Library-matched metabolites in Aspergillus parvulus colonies grown on malt extract agar

Aspergillus parvulus strain IBT 22039 was grown on malt extract agar plates in the dark at 25 °C for 7 days. Plugs cut from a colony were extracted with an acidified isopropanol–ethyl acetate solvent and analysed by UHPLC-QTOF tandem mass spectrometry. Compounds were named by matching fragment spectra to public libraries. This species makes terreic acid, a small quinone of interest for production.

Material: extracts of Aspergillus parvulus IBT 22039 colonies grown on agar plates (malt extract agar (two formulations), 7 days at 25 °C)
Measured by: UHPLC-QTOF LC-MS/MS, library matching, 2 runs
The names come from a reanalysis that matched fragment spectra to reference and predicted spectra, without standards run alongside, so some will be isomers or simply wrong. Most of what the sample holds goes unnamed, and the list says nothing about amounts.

Adenine: found in 2 of 2 runs; Nicotinamide: found in 2 of 2 runs; Spermidine: found in 2 of 2 runs; cyclo(Tyr-Pro): found in 1 of 2 runs; Nicotinic acid: found in 1 of 2 runs; Norharmane: found in 1 of 2 runs; pyroGlu-Pro: found in 1 of 2 runs.

Most matches are central metabolites such as adenine, nicotinamide, nicotinic acid and the polyamine spermidine, together with cyclic and pyroglutamyl dipeptides and the beta-carboline norharmane. Malt extract and peptone are rich in several of these, and the plugs include agar, so the medium may contribute. Each run is a single colony extract, with no biological replicates. Terreic acid is not among these matches, which is no measure of its production.